Homo sapiens ER degradation-enhancing alpha-mannosidase-like protein 1 (EDEM1)

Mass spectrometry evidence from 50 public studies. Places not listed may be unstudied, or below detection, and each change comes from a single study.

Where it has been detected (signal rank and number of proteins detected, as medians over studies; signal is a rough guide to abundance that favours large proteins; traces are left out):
- low-density neutrophils	no. 1100 of 3100 (1 study)
- THP-1 macrophages (Homo sapiens with Vaccinia virus)	no. 2200 of 7200 (1 study)
- CD4+ T cells	no. 3300 of 7700 (1 study)
- THP-1 cells	no. 3100 of 6100 (6 studies, 1900 to 4300)
- THP-1 macrophages	no. 3200 of 6300 (2 studies, 2500 to 3900)
- SUM159PT cells	no. 3500 of 6400 (1 study)
- AML cells	no. 3600 of 6600 (1 study)
- MM.1S cells	no. 4100 of 8300 (1 study)
- placenta barrier model	no. 4000 of 7000 (1 study)
- N/TERT-1 keratinocytes	no. 4000 of 6900 (1 study)
- PSN1 cells	no. 4600 of 8900 (1 study)
- NCI-H929 cells	no. 4500 of 8500 (1 study)
- Jurkat cells	no. 4300 of 7700 (3 studies, 1300 to 4700)
- MM6 cells	no. 3900 of 5900 (1 study)
- NALM-6 cells	no. 4600 of 8100 (1 study)
- SaOS-2 cells	no. 4300 of 7000 (1 study)
- iPSC-derived endothelial cells	no. 4300 of 6700 (1 study)
- bone marrow plasma cells	no. 4000 of 5900 (1 study)
- K029A cells	no. 4200 of 6300 (1 study)
- lymphoma cell lines	no. 5300 of 9100 (1 study)
- MDA-MB-231 cells	no. 5500 of 9300 (2 studies, 5400 to 5600)
- JJN-3 cells	no. 5200 of 8400 (1 study)
- melanoma cells	no. 5100 of 7400 (1 study)
- HCT116 cells	no. 6300 of 11000 (1 study)
- MV4-11 cells	no. 5600 of 8400 (2 studies, 4900 to 6300)
- OPM-2 cells	no. 5600 of 8100 (1 study)

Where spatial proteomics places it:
- endoplasmic reticulum	THP-1 cells

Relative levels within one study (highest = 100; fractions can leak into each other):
- SUM185PE cells 100, MDA-MB-231 cells 84, MDA-MB-453 cells 52, BT-549 cells 52, down to HCC1599 cells 35
- RCH-ACV cells 100, SUP-B15 cells 98, 697 cells 75, DND-41 cells 60, down to KARPAS-45 cells 19
- Jurkat cells 100, SK-N-AS cells 16, CAL-33 cells 14, HEK293T cells 10
- NOMO-1 cells 100, MOLM-16 cells 26, K562 cells 15
- fractions of MDA-MB-231 cells: motile vesicles 100, blebbisomes 48, large extracellular vesicles 43, small extracellular vesicles 9

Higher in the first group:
- alpha variant SARS-CoV-2 (7 days) vs not infected [human Calu-3 lung adenocarcinoma cells]: 1.3× (n=3)
- Torin plus CK2 inhibitor vs Torin alone [cultured human cells (FamC set)]: 1.9× (n=4)
- Torin plus ATR inhibitor vs Torin alone [cultured human cells (FamC set)]: 2.1× (n=4)
- miR-34a vs negative control siRNA [human HEK293T cells]: 1.4× (n=5)
- abasic-modified miR-34a vs negative control siRNA [human HEK293T cells]: 1.4× (n=5)
- RSL3 vs vehicle (DMSO) [human HT-1080 fibrosarcoma cells]: 1.5× (n=3)
- iPSC-derived endothelial cells (day 21) vs undifferentiated iPSCs [human iPSC-derived endothelial cells vs human induced pluripotent stem cells]: quantified only in iEC (n=3)
- day 11 of differentiation vs day 0 iPSCs [human Ff-I01 iPSCs differentiated into hepatocyte-like cells in 2D culture]: 2.4× (n=3)
- day 13 of differentiation vs day 0 iPSCs [human Ff-I01 iPSCs differentiated into hepatocyte-like cells in 2D culture]: 6.7× (n=3)
- day 17 of differentiation vs day 0 iPSCs [human Ff-I01 iPSCs differentiated into hepatocyte-like cells in 2D culture]: 15× (n=2)
- day 21 of differentiation vs day 0 iPSCs [human Ff-I01 iPSCs differentiated into hepatocyte-like cells in 2D culture]: 14× (n=3)
- 10 µM TBBPA vs DMSO (8 days) [in vitro differentiated human SGBS adipocytes]: 2.1× (n=4)
- 10 µM TCBPA vs DMSO (8 days) [in vitro differentiated human SGBS adipocytes]: 2.2× (n=4)
- MVA infection (12 h) vs mock-infected (12 h) [PMA-differentiated human THP-1 macrophages]: 1.7× (n=2)
- MVA infection with cytosine arabinoside (12 h) vs mock-infected (12 h) [PMA-differentiated human THP-1 macrophages]: 1.6× (n=2)
- heat-inactivated MVA (12 h) vs mock-infected (12 h) [PMA-differentiated human THP-1 macrophages]: 1.4× (n=2)
- CPSF6 knockdown vs non-silencing control, both at 37 °C [human U-2 OS osteosarcoma cells]: quantified only in CPSF6 KD 37 °C (n=4)

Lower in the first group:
- vemurafenib (24 h) vs untreated [human A375 melanoma cells]: quantified only in untreated (n=3)
- EBV infection (7 days) vs uninfected [primary B cells isolated from human peripheral blood and cultured]: 1.4× (n=3)
- hypoxia (1% O2, 1 week) vs normoxia (21% O2) [human HEK293 wild-type cells]: 1.7× (n=3)
- MERS-CoV infection (24 h) vs mock [human Huh7 hepatoma cells]: 1.5× (n=3)
- day 18 vs day 0 of neuronal induction, 3D culture [human ReNcell neural stem cells differentiated into neurons]: 1.5× (n=2)

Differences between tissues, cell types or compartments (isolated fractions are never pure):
- membrane/organelle fraction vs cytosol, resting cells [Homo sapiens CD4+ T cells]: 2.5× higher (n=3)
- MoVes vs small EVs [extracellular vesicles from human MDA-MB-231 breast cancer cells]: 12× higher (n=3)